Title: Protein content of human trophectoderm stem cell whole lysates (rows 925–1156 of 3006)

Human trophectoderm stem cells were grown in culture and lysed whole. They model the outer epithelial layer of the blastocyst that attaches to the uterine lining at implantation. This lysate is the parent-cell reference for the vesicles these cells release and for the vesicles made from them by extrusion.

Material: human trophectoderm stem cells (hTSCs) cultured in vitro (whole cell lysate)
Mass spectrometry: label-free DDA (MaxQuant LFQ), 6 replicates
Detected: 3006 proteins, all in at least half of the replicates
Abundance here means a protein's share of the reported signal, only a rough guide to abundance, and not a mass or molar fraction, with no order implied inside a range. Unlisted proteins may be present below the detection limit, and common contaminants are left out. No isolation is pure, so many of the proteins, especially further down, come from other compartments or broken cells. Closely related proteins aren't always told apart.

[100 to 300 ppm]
ABCC4 ATP-binding cassette sub-family C member 4 [O15439] — usual location: basolateral cell membrane and apical cell membrane
ABCF2 ATP-binding cassette sub-family F member 2 [Q9UG63]
AP1B1 AP-1 complex subunit beta-1 [Q10567] — usual location: Golgi and cytoplasmic vesicle
AP2A2 AP-2 complex subunit alpha-2 [O94973] — usual location: cell membrane and membrane
AP2M1 AP-2 complex subunit mu [Q96CW1] — usual location: cell membrane and membrane
AP3M1 AP-3 complex subunit mu-1 [Q9Y2T2] — usual location: Golgi and cytoplasmic vesicle membrane
ARFGAP1 ADP-ribosylation factor GTPase-activating protein 1 [Q8N6T3] — usual location: cytoplasm and Golgi
ARFGAP3 ADP-ribosylation factor GTPase-activating protein 3 [Q9NP61] — usual location: cytoplasm and Golgi
ARL3 ADP-ribosylation factor-like protein 3 [P36405] — usual location: Golgi and cytoplasm
ARL6IP5 PRA1 family protein 3 [O75915] — usual location: endoplasmic reticulum and cell membrane
B4DLN1 cDNA FLJ60124, highly similar to Mitochondrial dicarboxylate carrier
BOLA2 BolA-like protein 2 [Q9H3K6] — usual location: cytoplasm and nucleus
CCDC47 PAT complex subunit CCDC47 [Q96A33] — usual location: endoplasmic reticulum and rough endoplasmic reticulum membrane
CHORDC1 Cysteine and histidine-rich domain-containing protein 1 [Q9UHD1]
CLIP1 CAP-Gly domain-containing linker protein 1 [P30622] — usual location: cytoplasm and cytoskeleton
CNN1 Calponin-1 [P51911]
COX7A2 Cytochrome c oxidase subunit 7A2, mitochondrial [P14406] — usual location: mitochondrion
CSRP2 Cysteine and glycine-rich protein 2 [Q16527] — usual location: nucleus
DAD1 Dolichyl-diphosphooligosaccharide--protein glycosyltransferase subunit DAD1 [P61803] — usual location: endoplasmic reticulum
DDX19A ATP-dependent RNA helicase DDX19A [Q9NUU7] — usual location: cytoplasm and nucleus
DDX42 ATP-dependent RNA helicase DDX42 [Q86XP3] — usual location: cytoplasm and nucleus
DDX46 RNA helicase [A0A0C4DG89]
DLAT Dihydrolipoyllysine-residue acetyltransferase component of pyruvate dehydrogenase complex, mitochondrial [P10515] — usual location: mitochondrion
DNM1L Dynamin-1-like protein [O00429] — usual location: cytoplasm and cytosol
DYNC1LI1 Cytoplasmic dynein 1 light intermediate chain 1 [Q9Y6G9] — usual location: cytoplasm and chromosome
ECPAS Proteasome adapter and scaffold protein ECM29 [Q5VYK3] — usual location: endoplasmic reticulum and endosome
EDC4 Enhancer of mRNA-decapping protein 4 [Q6P2E9] — usual location: cytoplasm and p-body
EFHD2 EF-hand domain-containing protein D2 [Q96C19] — usual location: membrane raft
ENO2 Gamma-enolase [P09104] — usual location: cytoplasm and cell membrane
EPB41L2 Band 4.1-like protein 2 [O43491] — usual location: cytoplasm and cytoskeleton
ERP44 Endoplasmic reticulum resident protein 44 [Q9BS26] — usual location: endoplasmic reticulum
FTSJ3 pre-rRNA 2'-O-ribose RNA methyltransferase FTSJ3 [Q8IY81] — usual location: nucleus and nucleolus
GAA Lysosomal alpha-glucosidase [P10253] — usual location: lysosome
GOLGB1 Golgin subfamily B member 1 [Q14789] — usual location: Golgi
GORASP2 Golgi reassembly-stacking protein 2 [Q9H8Y8] — usual location: Golgi and endoplasmic reticulum
GRHPR Glyoxylate reductase/hydroxypyruvate reductase [Q9UBQ7]
GSTK1 Glutathione S-transferase kappa 1 [Q9Y2Q3] — usual location: peroxisome
GYS1 Glycogen [starch] synthase, muscle [P13807]
HDAC2 Histone deacetylase 2 [Q92769] — usual location: nucleus and cytoplasm
HERC4 Probable E3 ubiquitin-protein ligase HERC4 [Q5GLZ8] — usual location: cytoplasm and cytosol
HK2 Hexokinase-2 [P52789] — usual location: mitochondrion and cytoplasm
HM13 Signal peptide peptidase [Q8TCT9] — usual location: endoplasmic reticulum and membrane
HSD17B12 Very-long-chain 3-oxoacyl-CoA reductase [Q53GQ0] — usual location: endoplasmic reticulum
JPT2 Jupiter microtubule associated homolog 2 [Q9H910] — usual location: cytoplasm and nucleus
LXN Latexin [Q9BS40] — usual location: cytoplasm
MAGED2 Melanoma-associated antigen D2 [Q9UNF1]
MCM5 DNA replication licensing factor MCM5 [P33992] — usual location: nucleus and chromosome
MCM6 DNA replication licensing factor MCM6 [Q14566] — usual location: nucleus and chromosome
MTAP S-methyl-5'-thioadenosine phosphorylase [Q13126] — usual location: cytoplasm and nucleus
MTHFD1L Monofunctional C1-tetrahydrofolate synthase, mitochondrial [Q6UB35] — usual location: mitochondrion
MYO1E Unconventional myosin-Ie [Q12965] — usual location: cytoplasm and cytoskeleton
NAA10 N-alpha-acetyltransferase 10 [P41227] — usual location: cytoplasm and nucleus
NAPA Alpha-soluble NSF attachment protein [P54920] — usual location: cell membrane
NASP Nuclear autoantigenic sperm protein [P49321] — usual location: cytoplasm and nucleus
NCKAP1 Nck-associated protein 1 [Q9Y2A7] — usual location: cell membrane and cell projection
NDUFA9 NADH dehydrogenase [ubiquinone] 1 alpha subcomplex subunit 9, mitochondrial [Q16795] — usual location: mitochondrion
NOP2 28S rRNA (cytosine(4447)-C(5))-methyltransferase [P46087] — usual location: nucleus and nucleolus
NUP93 Nuclear pore complex protein Nup93 [Q8N1F7] — usual location: nucleus and nuclear pore complex
OGDH 2-oxoglutarate dehydrogenase complex component E1 [Q02218] — usual location: mitochondrion and nucleus
OLA1 Obg-like ATPase 1 [Q9NTK5] — usual location: cytoplasm and nucleus
PACSIN2 Protein kinase C and casein kinase substrate in neurons protein 2 [Q9UNF0] — usual location: cytoplasm and cytoskeleton
PARVA Alpha-parvin [Q9NVD7] — usual location: cell junction and focal adhesion
PDAP1 28 kDa heat- and acid-stable phosphoprotein [Q13442]
PDE5A cGMP-specific 3',5'-cyclic phosphodiesterase [O76074]
PFDN4 Prefoldin subunit 4 [Q9NQP4] — usual location: nucleus and cytoplasm
PLD3 5'-3' exonuclease PLD3 [Q8IV08] — usual location: endoplasmic reticulum and lysosome
PPM1G Protein phosphatase 1G [O15355] — usual location: cytoplasm and membrane
PPP2CB Serine/threonine-protein phosphatase 2A catalytic subunit beta isoform [P62714] — usual location: cytoplasm and nucleus
PREP Prolyl endopeptidase [P48147] — usual location: cytoplasm
PSAT1 Phosphoserine aminotransferase [Q9Y617]
PSMB8 Proteasome subunit beta type-8 [P28062] — usual location: cytoplasm and nucleus
PSMD5 26S proteasome non-ATPase regulatory subunit 5 [Q16401]
PSME3 Proteasome activator complex subunit 3 [P61289] — usual location: nucleus and cytoplasm
PSPC1 Paraspeckle component 1 [Q8WXF1] — usual location: nucleus and nucleolus
PTPN11 Tyrosine-protein phosphatase non-receptor type 11 [Q06124] — usual location: cytoplasm and nucleus
PXDN Peroxidasin homolog [Q92626] — usual location: secreted and extracellular space
RAB32 Ras-related protein Rab-32 [Q13637] — usual location: mitochondrion and cytoplasmic vesicle
RAP1GDS1 Rap1 GTPase-GDP dissociation stimulator 1 [P52306] — usual location: cytoplasm and cytosol
RBBP7 Histone-binding protein RBBP7 [Q16576] — usual location: nucleus
RBM25 RNA-binding protein 25 [P49756] — usual location: nucleus and cytoplasm
RBM39 RNA-binding protein 39 [Q14498] — usual location: nucleus
RCC1 Regulator of chromosome condensation [P18754] — usual location: nucleus and chromosome
REXO2 Oligoribonuclease, mitochondrial [Q9Y3B8] — usual location: mitochondrion and cytoplasm
RIC8A Chaperone Ric-8A [Q9NPQ8] — usual location: cytoplasm and cell cortex
ROCK1 Rho-associated protein kinase 1 [Q13464] — usual location: cytoplasm and cytoskeleton
RPL35 Large ribosomal subunit protein uL29 [P42766] — usual location: cytoplasm
SACM1L Phosphatidylinositol-3-phosphatase SAC1 [Q9NTJ5] — usual location: endoplasmic reticulum and Golgi
SAE1 SUMO-activating enzyme subunit 1 [Q9UBE0] — usual location: nucleus
SDHB Succinate dehydrogenase [ubiquinone] iron-sulfur subunit, mitochondrial [P21912] — usual location: mitochondrion
SH3GL1 Endophilin-A2 [Q99961] — usual location: cytoplasm and early endosome membrane
SLC25A11 Mitochondrial 2-oxoglutarate/malate carrier protein [Q02978] — usual location: mitochondrion
SLC38A2 Sodium-coupled neutral amino acid symporter 2 [Q96QD8] — usual location: cell membrane
SLC4A4 Electrogenic sodium bicarbonate cotransporter 1 [Q9Y6R1] — usual location: basolateral cell membrane and cell membrane
SMTN Smoothelin [P53814] — usual location: cytoplasm and cytoskeleton
SNRNP70 U1 small nuclear ribonucleoprotein 70 kDa [P08621] — usual location: nucleus and nucleoplasm
SOD1 Superoxide dismutase [Cu-Zn] [P00441] — usual location: cytoplasm and nucleus
SPAG9 C-Jun-amino-terminal kinase-interacting protein 4 [O60271] — usual location: cytoplasm and perinuclear region
SPATS2L SPATS2-like protein [Q9NUQ6] — usual location: cytoplasm and nucleus
SSB Lupus La protein [P05455] — usual location: nucleus
SSR3 Translocon-associated protein subunit gamma [Q9UNL2] — usual location: endoplasmic reticulum
SUPT5H Transcription elongation factor SPT5 [O00267] — usual location: nucleus
SYNE1 Nesprin-1 [Q8NF91] — usual location: nucleus and cytoplasm
TAP1 Antigen peptide transporter 1 [Q03518] — usual location: endoplasmic reticulum
TMED2 Transmembrane emp24 domain-containing protein 2 [Q15363] — usual location: cytoplasmic vesicle membrane and cytoplasmic vesicle
TOMM40 Mitochondrial import receptor subunit TOM40 homolog [O96008] — usual location: mitochondrion
TOMM70 Mitochondrial import receptor subunit TOM70 [O94826] — usual location: mitochondrion
TUBA1C Tubulin alpha-1C chain [Q9BQE3] — usual location: cytoplasm and cytoskeleton
UBA6 Ubiquitin-like modifier-activating enzyme 6 [A0AVT1]
UBE2L3 Ubiquitin-conjugating enzyme E2 L3 [P68036] — usual location: nucleus and cytoplasm
UCHL3 Ubiquitin carboxyl-terminal hydrolase isozyme L3 [P15374] — usual location: cytoplasm
UFM1 Ubiquitin-fold modifier 1 [P61960] — usual location: nucleus and cytoplasm

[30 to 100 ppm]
ACTR1B Beta-centractin [P42025] — usual location: cytoplasm and cytoskeleton
ADAR Double-stranded RNA-specific adenosine deaminase [P55265] — usual location: cytoplasm and nucleus
AGFG1 Arf-GAP domain and FG repeat-containing protein 1 [P52594] — usual location: nucleus and cytoplasmic vesicle
APEH Acylamino-acid-releasing enzyme [P13798] — usual location: cytoplasm
ARF6 ADP-ribosylation factor 6 [P62330] — usual location: cytoplasm and cytosol
ASNS Asparagine synthetase [glutamine-hydrolyzing] [P08243]
BCAR1 Breast cancer anti-estrogen resistance protein 1 [P56945] — usual location: cell junction and focal adhesion
BCAT1 Branched-chain-amino-acid aminotransferase, cytosolic [P54687] — usual location: cytoplasm
BLVRA Biliverdin reductase A [P53004] — usual location: cytoplasm and cytosol
CACNA2D1 Voltage-dependent calcium channel subunit alpha-2/delta-1 [P54289] — usual location: membrane and cell membrane
CAPG Macrophage-capping protein [P40121] — usual location: nucleus and cytoplasm
CARHSP1 Calcium-regulated heat-stable protein 1 [Q9Y2V2] — usual location: cytoplasm and p-body
CDC42 Cell division control protein 42 homolog [P60953] — usual location: cell membrane and cytoplasm
CHD4 Chromodomain-helicase-DNA-binding protein 4 [Q14839] — usual location: nucleus and cytoplasm
CKB Creatine kinase B-type [P12277] — usual location: cytoplasm and cytosol
CLPP ATP-dependent Clp protease proteolytic subunit, mitochondrial [Q16740] — usual location: mitochondrion
CLPTM1 Putative lipid scramblase CLPTM1 [O96005] — usual location: membrane
CLPX ATP-dependent clpX-like chaperone, mitochondrial [O76031] — usual location: mitochondrion
CNPY2 Protein canopy homolog 2 [Q9Y2B0] — usual location: endoplasmic reticulum
COPS2 COP9 signalosome complex subunit 2 [P61201] — usual location: cytoplasm and nucleus
COPS3 COP9 signalosome complex subunit 3 [Q9UNS2] — usual location: cytoplasm and nucleus
COPS5 COP9 signalosome complex subunit 5 [Q92905] — usual location: cytoplasm and cytosol
COPS8 COP9 signalosome complex subunit 8 [Q99627] — usual location: cytoplasm and nucleus
CPNE3 Copine-3 [O75131] — usual location: nucleus and cytoplasm
CPT1A Carnitine O-palmitoyltransferase 1, liver isoform [P50416] — usual location: mitochondrion
DCTN4 Dynactin subunit 4 [Q9UJW0] — usual location: cytoplasm and cytoskeleton
DEK Protein DEK [P35659] — usual location: nucleus
ECH1 Delta(3,5)-Delta(2,4)-dienoyl-CoA isomerase, mitochondrial [Q13011] — usual location: mitochondrion and peroxisome
EHD4 EH domain-containing protein 4 [Q9H223] — usual location: early endosome membrane and recycling endosome membrane
EIF3M Eukaryotic translation initiation factor 3 subunit M [Q7L2H7] — usual location: cytoplasm
EIF4A2 Eukaryotic initiation factor 4A-II [Q14240]
ERH Enhancer of rudimentary homolog [P84090] — usual location: nucleus
ERLIN1 Erlin-1 [O75477] — usual location: endoplasmic reticulum
FNDC3B Fibronectin type III domain-containing protein 3B [Q53EP0] — usual location: membrane
FYCO1 FYVE and coiled-coil domain-containing protein 1 [Q9BQS8] — usual location: cytoplasmic vesicle and autophagosome
GALK1 Galactokinase [P51570]
GIGYF2 GRB10-interacting GYF protein 2 [Q6Y7W6]
GLOD4 Glyoxalase domain-containing protein 4 [Q9HC38] — usual location: mitochondrion
GOLGA3 Golgin subfamily A member 3 [Q08378] — usual location: cytoplasm and Golgi
GPRC5A Retinoic acid-induced protein 3 [Q8NFJ5] — usual location: cell membrane and cytoplasmic vesicle membrane
GRPEL1 GrpE protein homolog 1, mitochondrial [Q9HAV7] — usual location: mitochondrion
HCFC1 Host cell factor 1 [P51610] — usual location: cytoplasm and nucleus
HMOX2 Heme oxygenase 2 [P30519] — usual location: microsome membrane and endoplasmic reticulum
HNRNPH2 Heterogeneous nuclear ribonucleoprotein H2 [P55795] — usual location: nucleus and nucleoplasm
HNRNPUL2 Heterogeneous nuclear ribonucleoprotein U-like protein 2 [Q1KMD3] — usual location: nucleus
HSPA2 Heat shock-related 70 kDa protein 2 [P54652] — usual location: cytoplasm and cytoskeleton
INF2 Inverted formin-2 [Q27J81] — usual location: cytoplasm and perinuclear region
IPO4 Importin-4 [Q8TEX9] — usual location: cytoplasm and nucleus
IPO9 Importin-9 [Q96P70] — usual location: cytoplasm and nucleus
ITGB3 Integrin beta-3 [P05106] — usual location: cell membrane and cell projection
JPT1 Jupiter microtubule associated homolog 1 [Q9UK76] — usual location: nucleus and cytoplasm
KHDRBS1 KH domain-containing, RNA-binding, signal transduction-associated protein 1 [Q07666] — usual location: nucleus and cytoplasm
KLC1 Kinesin light chain 1 [Q07866] — usual location: cell projection and growth cone
LGALS3BP Galectin-3-binding protein [Q08380] — usual location: secreted and extracellular space
LRRFIP1 Leucine-rich repeat flightless-interacting protein 1 [Q32MZ4] — usual location: nucleus and cytoplasm
M6PR Cation-dependent mannose-6-phosphate receptor [P20645] — usual location: lysosome
MAGOHB Protein mago nashi homolog 2 [Q96A72] — usual location: nucleus
MAP7D1 MAP7 domain-containing protein 1 [Q3KQU3] — usual location: cytoplasm and cytoskeleton
MAPK1 Mitogen-activated protein kinase 1 [P28482] — usual location: cytoplasm and cytoskeleton
MAT2B Methionine adenosyltransferase 2 subunit beta [Q9NZL9]
MAVS Mitochondrial antiviral-signaling protein [Q7Z434] — usual location: mitochondrion and peroxisome
MESD LRP chaperone MESD [Q14696] — usual location: endoplasmic reticulum
NANS N-acetylneuraminate-9-phosphate synthase [Q9NR45]
NDUFA10 NADH dehydrogenase [ubiquinone] 1 alpha subcomplex subunit 10, mitochondrial [O95299] — usual location: mitochondrion
NDUFA8 NADH dehydrogenase [ubiquinone] 1 alpha subcomplex subunit 8 [P51970] — usual location: mitochondrion
NDUFV2 NADH dehydrogenase [ubiquinone] flavoprotein 2, mitochondrial [P19404] — usual location: mitochondrion
NRDC Nardilysin [O43847] — usual location: mitochondrion and cell projection
NSDHL Sterol-4-alpha-carboxylate 3-dehydrogenase, decarboxylating [Q15738] — usual location: endoplasmic reticulum and lipid droplet
NUP155 Nuclear pore complex protein Nup155 [O75694] — usual location: nucleus and nuclear pore complex
NXN Nucleoredoxin [Q6DKJ4] — usual location: cytoplasm and cytosol
OXCT1 Succinyl-CoA:3-ketoacid coenzyme A transferase 1, mitochondrial [P55809] — usual location: mitochondrion
OXSR1 Serine/threonine-protein kinase OSR1 [O95747] — usual location: cytoplasm
PDCD11 Protein RRP5 homolog [Q14690] — usual location: nucleus and nucleolus
PFAS Phosphoribosylformylglycinamidine synthase [O15067] — usual location: cytoplasm
PLAU Urokinase-type plasminogen activator [P00749] — usual location: secreted
PLXNB2 Plexin-B2 [O15031] — usual location: cell membrane
POLR2B DNA-directed RNA polymerase II subunit RPB2 [P30876] — usual location: nucleus
PPP1CB Serine/threonine-protein phosphatase PP1-beta catalytic subunit [P62140] — usual location: cytoplasm and nucleus
PPP1R12A Protein phosphatase 1 regulatory subunit 12A [O14974] — usual location: cytoplasm and cytoskeleton
PPP2R2A Serine/threonine-protein phosphatase 2A 55 kDa regulatory subunit B alpha isoform [P63151]
PPP3CA Protein phosphatase 3 catalytic subunit alpha [Q08209] — usual location: cytoplasm and cell membrane
PRMT5 Protein arginine N-methyltransferase 5 [O14744] — usual location: cytoplasm and nucleus
PXN Paxillin [P49023] — usual location: cytoplasm and cytoskeleton
RAB10 Ras-related protein Rab-10 [P61026] — usual location: cytoplasmic vesicle membrane and Golgi
RBBP4 Histone-binding protein RBBP4 [Q09028] — usual location: nucleus and chromosome
RCN2 Reticulocalbin-2 [Q14257] — usual location: endoplasmic reticulum
RDH11 Retinol dehydrogenase 11 [Q8TC12] — usual location: endoplasmic reticulum
RHOG Rho-related GTP-binding protein RhoG [P84095] — usual location: cell membrane
RNPS1 RNA-binding protein with serine-rich domain 1 [Q15287] — usual location: nucleus and cytoplasm
RPL14 Large ribosomal subunit protein eL14 [P50914] — usual location: cytoplasm
RPS26/RPS26P11 Small ribosomal subunit protein eS26 [P62854] — usual location: cytoplasm and cytosol
RRAS Ras-related protein R-Ras [P10301] — usual location: cell membrane
SBDS Ribosome maturation protein SBDS [Q9Y3A5] — usual location: cytoplasm and nucleus
SDHA Succinate dehydrogenase [ubiquinone] flavoprotein subunit, mitochondrial [P31040] — usual location: mitochondrion
SEC23IP SEC23-interacting protein [Q9Y6Y8] — usual location: cytoplasmic vesicle and copii-coated vesicle membrane
SEC24A Protein transport protein Sec24A [O95486] — usual location: cytoplasmic vesicle and copii-coated vesicle membrane
SEC24D Protein transport protein Sec24D [O94855] — usual location: cytoplasmic vesicle and copii-coated vesicle membrane
SEC61G Protein transport protein Sec61 subunit gamma [P60059] — usual location: endoplasmic reticulum
SLC25A12 Electrogenic aspartate/glutamate antiporter SLC25A12, mitochondrial [O75746] — usual location: mitochondrion
SNRPA1 U2 small nuclear ribonucleoprotein A' [P09661] — usual location: nucleus
SRP9 Signal recognition particle 9 kDa protein [P49458] — usual location: cytoplasm
SRSF7 Serine/arginine-rich splicing factor 7 [Q16629] — usual location: nucleus and cytoplasm
STAU1 Double-stranded RNA-binding protein Staufen homolog 1 [O95793] — usual location: cytoplasm and rough endoplasmic reticulum
THRAP3 Thyroid hormone receptor-associated protein 3 [Q9Y2W1] — usual location: nucleus and nucleoplasm
TMED4 Transmembrane emp24 domain-containing protein 4 [Q7Z7H5] — usual location: endoplasmic reticulum
TMED7 Transmembrane emp24 domain-containing protein 7 [Q9Y3B3] — usual location: endoplasmic reticulum and Golgi
TMEM263 Transmembrane protein 263 [Q8WUH6] — usual location: membrane
TP53BP1 TP53-binding protein 1 [Q12888] — usual location: nucleus and chromosome
TSG101 Tumor susceptibility gene 101 protein [Q99816] — usual location: cytoplasm and early endosome membrane
TUBA4A Tubulin alpha-4A chain [P68366] — usual location: cytoplasm and cytoskeleton
TXNDC17 Thioredoxin domain-containing protein 17 [Q9BRA2] — usual location: cytoplasm
U2AF1/U2AF1L4 Splicing factor U2AF 35 kDa subunit [Q01081] — usual location: nucleus
UFD1 Ubiquitin recognition factor in ER-associated degradation protein 1 [Q92890] — usual location: nucleus and cytoplasm
VAMP2 Vesicle-associated membrane protein 2 [P63027] — usual location: cytoplasmic vesicle and secretory vesicle
VAPB Vesicle-associated membrane protein-associated protein B/C [O95292] — usual location: endoplasmic reticulum
VASP Vasodilator-stimulated phosphoprotein [P50552] — usual location: cytoplasm and cytoskeleton
VPS4B Vacuolar protein sorting-associated protein 4B [O75351] — usual location: late endosome membrane
VTA1 Vacuolar protein sorting-associated protein VTA1 homolog [Q9NP79] — usual location: cytoplasm and endosome membrane
XPNPEP1 Xaa-Pro aminopeptidase 1 [Q9NQW7] — usual location: cytoplasm and cytosol
XRN2 5'-3' exoribonuclease 2 [Q9H0D6] — usual location: nucleus and nucleolus
ZFR Zinc finger RNA-binding protein [Q96KR1] — usual location: nucleus and cytoplasm